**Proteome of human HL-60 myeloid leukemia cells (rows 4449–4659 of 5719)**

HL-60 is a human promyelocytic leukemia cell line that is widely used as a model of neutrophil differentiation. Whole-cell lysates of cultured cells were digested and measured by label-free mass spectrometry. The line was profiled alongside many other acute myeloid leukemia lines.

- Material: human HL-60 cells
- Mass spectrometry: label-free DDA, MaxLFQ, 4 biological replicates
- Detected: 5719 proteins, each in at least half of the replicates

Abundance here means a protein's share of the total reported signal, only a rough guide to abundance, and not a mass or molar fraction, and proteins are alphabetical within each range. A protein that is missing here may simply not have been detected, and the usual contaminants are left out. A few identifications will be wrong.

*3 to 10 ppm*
- ALAD Delta-aminolevulinic acid dehydratase [P13716]
- ALAS1 5-aminolevulinate synthase, non-specific, mitochondrial [P13196]
- AMFR E3 ubiquitin-protein ligase AMFR [Q9UKV5]
- ARHGAP30 Rho GTPase-activating protein 30 [Q7Z6I6]
- ARID4A AT-rich interactive domain-containing protein 4A [P29374]
- ARL8A ADP-ribosylation factor-like protein 8A [Q96BM9]
- ARSA Arylsulfatase A [P15289]
- ATG9A Autophagy-related protein 9A [Q7Z3C6]
- ATP13A3 Polyamine-transporting ATPase 13A3 [Q9H7F0]
- AVEN Cell death regulator Aven [Q9NQS1]
- B3GAT3 Galactosylgalactosylxylosylprotein 3-beta-glucuronosyltransferase 3 [O94766]
- B4GAT1 Beta-1,4-glucuronyltransferase 1 [O43505]
- BAK1 Bcl-2 homologous antagonist/killer [Q16611]
- BLOC1S3 Biogenesis of lysosome-related organelles complex 1 subunit 3 [Q6QNY0]
- BRMS1 Breast cancer metastasis-suppressor 1 [Q9HCU9]
- CAPN2 Calpain-2 catalytic subunit [P17655]
- CARMIL2 Capping protein, Arp2/3 and myosin-I linker protein 2 [Q6F5E8]
- CCDC167 Coiled-coil domain-containing protein 167 [Q9P0B6]
- CCDC59 Thyroid transcription factor 1-associated protein 26 [Q9P031]
- CCM2 Cerebral cavernous malformations 2 protein [Q9BSQ5]
- CCNH Cyclin-H [P51946]
- CCNL2 Cyclin-L2 [Q96S94]
- CDC20 Cell division cycle protein 20 homolog [Q12834]
- CDK5RAP2 CDK5 regulatory subunit-associated protein 2 [Q96SN8]
- CENPB Major centromere autoantigen B [P07199]
- CENPM Centromere protein M [Q9NSP4]
- CMC1 COX assembly mitochondrial protein homolog [Q7Z7K0]
- CNOT6L CCR4-NOT transcription complex subunit 6-like [Q96LI5]
- CPPED1 Serine/threonine-protein phosphatase CPPED1 [Q9BRF8]
- CPS1 Carbamoyl-phosphate synthase [ammonia], mitochondrial [P31327]
- CTU1 Cytoplasmic tRNA 2-thiolation protein 1 [Q7Z7A3]
- CWF19L2 CWF19-like protein 2 [Q2TBE0]
- CYBB NADPH oxidase 2 [P04839]
- DAPK3 Death-associated protein kinase 3 [O43293]
- DCAF16 DDB1- and CUL4-associated factor 16 [Q9NXF7]
- DDB2 DNA damage-binding protein 2 [Q92466]
- DDX11 ATP-dependent DNA helicase DDX11 [Q96FC9]
- DFFB DNA fragmentation factor subunit beta [O76075]
- DGCR8 Microprocessor complex subunit DGCR8 [Q8WYQ5]
- DHX40 Probable ATP-dependent RNA helicase DHX40 [Q8IX18]
- DMD Dystrophin [P11532]
- DMXL2 DmX-like protein 2 [Q8TDJ6]
- DOLPP1 Dolichyldiphosphatase 1 [Q86YN1]
- DSCC1 Sister chromatid cohesion protein DCC1 [Q9BVC3]
- DSN1 Kinetochore-associated protein DSN1 homolog [Q9H410]
- DTNBP1 Dysbindin [Q96EV8]
- EEF1AKMT1 EEF1A lysine methyltransferase 1 [Q8WVE0]
- EI24 Etoposide-induced protein 2.4 homolog [O14681]
- EMILIN2 EMILIN-2 [Q9BXX0]
- ERCC4 DNA repair endonuclease XPF [Q92889]
- FAAP100 Fanconi anemia core complex-associated protein 100 [Q0VG06]
- FBXO45 F-box/SPRY domain-containing protein 1 [P0C2W1]
- FDX1 Adrenodoxin, mitochondrial [P10109]
- FIBP Acidic fibroblast growth factor intracellular-binding protein [O43427]
- GCFC2 Intron Large complex component GCFC2 [P16383]
- GMFB Glia maturation factor beta [P60983]
- GPATCH1 G patch domain-containing protein 1 [Q9BRR8]
- GPR108 Protein GPR108 [Q9NPR9]
- GPX7 Glutathione peroxidase 7 [Q96SL4]
- GSTCD Glutathione S-transferase C-terminal domain-containing protein [Q8NEC7]
- GTF3C6 General transcription factor 3C polypeptide 6 [Q969F1]
- GTPBP6 Putative GTP-binding protein 6 [O43824]
- HDAC3 Histone deacetylase 3 [O15379]
- HDAC4 Histone deacetylase 4 [P56524]
- HEBP2 Heme-binding protein 2 [Q9Y5Z4]
- HERC5 E3 ISG15--protein ligase HERC5 [Q9UII4]
- HSP90AB4P Putative heat shock protein HSP 90-beta 4 [Q58FF6]
- IAH1 Isoamyl acetate-hydrolyzing esterase 1 homolog [Q2TAA2]
- ICMT Protein-S-isoprenylcysteine O-methyltransferase [O60725]
- INCENP Inner centromere protein [Q9NQS7]
- ITPK1 Inositol-tetrakisphosphate 1-kinase [Q13572]
- KIF20A Kinesin-like protein KIF20A [O95235]
- KIT Mast/stem cell growth factor receptor Kit [P10721]
- L3MBTL2 Lethal(3)malignant brain tumor-like protein 2 [Q969R5]
- LIAS Lipoyl synthase, mitochondrial [O43766]
- LRIF1 Ligand-dependent nuclear receptor-interacting factor 1 [Q5T3J3]
- LSM1 U6 snRNA-associated Sm-like protein LSm1 [O15116]
- LUZP1 Leucine zipper protein 1 [Q86V48]
- MACROH2A2 Core histone macro-H2A.2 [Q9P0M6]
- MAF1 Repressor of RNA polymerase III transcription MAF1 homolog [Q9H063]
- MAP3K4 Mitogen-activated protein kinase kinase kinase 4 [Q9Y6R4]
- MAX Protein max [P61244]
- MCRIP1 Mapk-regulated corepressor-interacting protein 1 [C9JLW8]
- MED20 Mediator of RNA polymerase II transcription subunit 20 [Q9H944]
- MED25 Mediator of RNA polymerase II transcription subunit 25 [Q71SY5]
- MED27 Mediator of RNA polymerase II transcription subunit 27 [Q6P2C8]
- MEN1 Menin [O00255]
- METTL5 rRNA N(6)-adenosine-methyltransferase METTL5 [Q9NRN9]
- MFNG Beta-1,3-N-acetylglucosaminyltransferase manic fringe [O00587]
- MGAT5 Alpha-1,6-mannosylglycoprotein 6-beta-N-acetylglucosaminyltransferase A [Q09328]
- MGRN1 E3 ubiquitin-protein ligase MGRN1 [O60291]
- MICU2 Calcium uptake protein 2, mitochondrial [Q8IYU8]
- MLF2 Myeloid leukemia factor 2 [Q15773]
- MRPS21 Small ribosomal subunit protein bS21m [P82921]
- MYB Transcriptional activator Myb [P10242]
- MYC Myc proto-oncogene protein [P01106]
- NAA20 N-alpha-acetyltransferase 20 [P61599]
- NAF1 H/ACA ribonucleoprotein complex non-core subunit NAF1 [Q96HR8]
- NAT1 Arylamine N-acetyltransferase 1 [P18440]
- NCAPH2 Condensin-2 complex subunit H2 [Q6IBW4]
- NCOR2 Nuclear receptor corepressor 2 [Q9Y618]
- NDUFAF6 NADH dehydrogenase (ubiquinone) complex I, assembly factor 6 [Q330K2]
- NFATC2 Nuclear factor of activated T-cells, cytoplasmic 2 [Q13469]
- NFATC3 Nuclear factor of activated T-cells, cytoplasmic 3 [Q12968]
- NFKBIE NF-kappa-B inhibitor epsilon [O00221]
- NKAP NF-kappa-B-activating protein [Q8N5F7]
- NKTR NK-tumor recognition protein [P30414]
- NOCT Nocturnin [Q9UK39]
- NOMO1 BOS complex subunit NOMO1 [Q15155]
- NR2F2/NR2F1 COUP transcription factor 2 [P24468]
- NSMCE1 Non-structural maintenance of chromosomes element 1 homolog [Q8WV22]
- NSRP1 Nuclear speckle splicing regulatory protein 1 [Q9H0G5]
- NT5DC3 5'-nucleotidase domain-containing protein 3 [Q86UY8]
- NTHL1 Endonuclease III-like protein 1 [P78549]
- NUFIP1 FMR1-interacting protein NUFIP1 [Q9UHK0]
- NUP42 Nucleoporin NUP42 [O15504]
- OBI1 ORC ubiquitin ligase 1 [Q5W0B1]
- ODF2 Outer dense fiber protein 2 [Q5BJF6]
- ORC6 Origin recognition complex subunit 6 [Q9Y5N6]
- OSTM1 Osteopetrosis-associated transmembrane protein 1 [Q86WC4]
- PAK1 Serine/threonine-protein kinase PAK 1 [Q13153]
- PALD1 Paladin [Q9ULE6]
- PASK PAS domain-containing serine/threonine-protein kinase [Q96RG2]
- PDPK1/PDPK2P 3-phosphoinositide-dependent protein kinase 1 [O15530]
- PDSS2 All trans-polyprenyl-diphosphate synthase PDSS2 [Q86YH6]
- PHC2 Polyhomeotic-like protein 2 [Q8IXK0]
- PIK3R2 Phosphatidylinositol 3-kinase regulatory subunit beta [O00459]
- PIKFYVE 1-phosphatidylinositol 3-phosphate 5-kinase [Q9Y2I7]
- PIP4K2C Phosphatidylinositol 5-phosphate 4-kinase type-2 gamma [Q8TBX8]
- PLCB2 1-phosphatidylinositol 4,5-bisphosphate phosphodiesterase beta-2 [Q00722]
- PLEKHF2 Pleckstrin homology domain-containing family F member 2 [Q9H8W4]
- POFUT2 GDP-fucose protein O-fucosyltransferase 2 [Q9Y2G5]
- POU2F1 POU domain, class 2, transcription factor 1 [P14859]
- PPP2CB Serine/threonine-protein phosphatase 2A catalytic subunit beta isoform [P62714]
- PPWD1 Peptidylprolyl isomerase domain and WD repeat-containing protein 1 [Q96BP3]
- PRKD2 Serine/threonine-protein kinase D2 [Q9BZL6]
- PSTPIP1 Proline-serine-threonine phosphatase-interacting protein 1 [O43586]
- PTEN Phosphatidylinositol 3,4,5-trisphosphate 3-phosphatase and dual-specificity protein phosphatase PTEN [P60484]
- PTPRE Receptor-type tyrosine-protein phosphatase epsilon [P23469]
- PUSL1 tRNA pseudouridine synthase-like 1 [Q8N0Z8]
- PVR Poliovirus receptor [P15151]
- RAB2B Ras-related protein Rab-2B [Q8WUD1]
- RAMAC RNA guanine-N7 methyltransferase activating subunit [Q9BTL3]
- RANBP6 Ran-binding protein 6 [O60518]
- RBM15B Putative RNA-binding protein 15B [Q8NDT2]
- RBM45 RNA-binding protein 45 [Q8IUH3]
- RBX1 E3 ubiquitin-protein ligase RBX1 [P62877]
- RCOR3 REST corepressor 3 [Q9P2K3]
- RETREG3 Reticulophagy regulator 3 [Q86VR2]
- RGS14 Regulator of G-protein signaling 14 [O43566]
- RNF181 E3 ubiquitin-protein ligase RNF181 [Q9P0P0]
- RNF213 E3 ubiquitin-protein ligase RNF213 [Q63HN8]
- RPAP1 RNA polymerase II-associated protein 1 [Q9BWH6]
- RPS6KA4 Ribosomal protein S6 kinase alpha-4 [O75676]
- RSBN1 Lysine-specific demethylase 9 [Q5VWQ0]
- RSRC2 Arginine/serine-rich coiled-coil protein 2 [Q7L4I2]
- RTN4IP1 NAD(P)H oxidoreductase RTN4IP1, mitochondrial [Q8WWV3]
- SELENOO Protein adenylyltransferase SelO, mitochondrial [Q9BVL4]
- SENP1 Sentrin-specific protease 1 [Q9P0U3]
- SEPTIN8 Septin-8 [Q92599]
- SETDB1 Histone-lysine N-methyltransferase SETDB1 [Q15047]
- SH3BP5L SH3 domain-binding protein 5-like [Q7L8J4]
- SIL1 Nucleotide exchange factor SIL1 [Q9H173]
- SKP2 S-phase kinase-associated protein 2 [Q13309]
- SLC35A1 CMP-sialic acid transporter [P78382]
- SLC39A6 Zinc transporter ZIP6 [Q13433]
- SLC7A6 Y+L amino acid transporter 2 [Q92536]
- SPATS2L SPATS2-like protein [Q9NUQ6]
- SPC25 Kinetochore protein Spc25 [Q9HBM1]
- SPECC1 Cytospin-B [Q5M775]
- SSNA1 Microtubule nucleation factor SSNA1 [O43805]
- STAMBPL1 AMSH-like protease [Q96FJ0]
- STEEP1 STING ER exit protein [Q9H5V9]
- TAF4 Transcription initiation factor TFIID subunit 4 [O00268]
- TAF9 Transcription initiation factor TFIID subunit 9 [Q16594]
- TANGO6 Transport and Golgi organization protein 6 homolog [Q9C0B7]
- TARBP2 RISC-loading complex subunit TARBP2 [Q15633]
- TBC1D1 TBC1 domain family member 1 [Q86TI0]
- TBC1D22A TBC1 domain family member 22A [Q8WUA7]
- TGS1 Trimethylguanosine synthase [Q96RS0]
- TMBIM6 Bax inhibitor 1 [P55061]
- TMEM128 Transmembrane protein 128 [Q5BJH2]
- TNIP1 TNFAIP3-interacting protein 1 [Q15025]
- TOP3A DNA topoisomerase 3-alpha [Q13472]
- TPM1 Tropomyosin alpha-1 chain [P09493]
- TRAPPC9 Trafficking protein particle complex subunit 9 [Q96Q05]
- TRIAP1 TP53-regulated inhibitor of apoptosis 1 [O43715]
- TSPAN14 Tetraspanin-14 [Q8NG11]
- TTC39C Tetratricopeptide repeat protein 39C [Q8N584]
- UBASH3B Ubiquitin-associated and SH3 domain-containing protein B [Q8TF42]
- UBE2D1/UBE2D4 Ubiquitin-conjugating enzyme E2 D1 [P51668]
- UBE2R2 Ubiquitin-conjugating enzyme E2 R2 [Q712K3]
- UNK RING finger protein unkempt homolog [Q9C0B0]
- USF1 Upstream stimulatory factor 1 [P22415]
- USP28 Ubiquitin carboxyl-terminal hydrolase 28 [Q96RU2]
- USP32 Ubiquitin carboxyl-terminal hydrolase 32 [Q8NFA0]
- UTRN Utrophin [P46939]
- VPS13D Intermembrane lipid transfer protein VPS13D [Q5THJ4]
- VPS37A Vacuolar protein sorting-associated protein 37A [Q8NEZ2]
- VPS72 Vacuolar protein sorting-associated protein 72 homolog [Q15906]
- VTI1B Vesicle transport through interaction with t-SNAREs homolog 1B [Q9UEU0]
- WDR6 tRNA (34-2'-O)-methyltransferase regulator WDR6 [Q9NNW5]
- XRCC4 DNA repair protein XRCC4 [Q13426]
- YES1 Tyrosine-protein kinase Yes [P07947]
- YIF1A Protein YIF1A [O95070]
- ZCCHC17 Zinc finger CCHC domain-containing protein 17 [Q9NP64]
- ZNF148 Zinc finger protein 148 [Q9UQR1]
- ZNF460 Zinc finger protein 460 [Q14592]
- ZNFX1 NFX1-type zinc finger-containing protein 1 [Q9P2E3]
- ZWINT Outer kinetochore KNL1 complex subunit ZWINT [O95229]
- ZZEF1 Zinc finger ZZ-type and EF-hand domain-containing protein 1 [O43149]